**Chlorocebus sabaeus HERC4 HECT and RLD domain containing E3 ubiquitin protein ligase 4**

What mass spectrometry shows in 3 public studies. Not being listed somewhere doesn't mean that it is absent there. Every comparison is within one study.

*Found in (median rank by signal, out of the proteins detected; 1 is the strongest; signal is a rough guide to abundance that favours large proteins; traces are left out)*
  COS-7 cells | #2700 of 7900 (1 study)
  Vero E6 cells (Chlorocebus sabaeus with Severe acute respiratory syndrome coronavirus 2) | #3000 of 5300 (2 studies, 2900 to 3000)
  Vero E6 cells | #3300 of 6100 (1 study)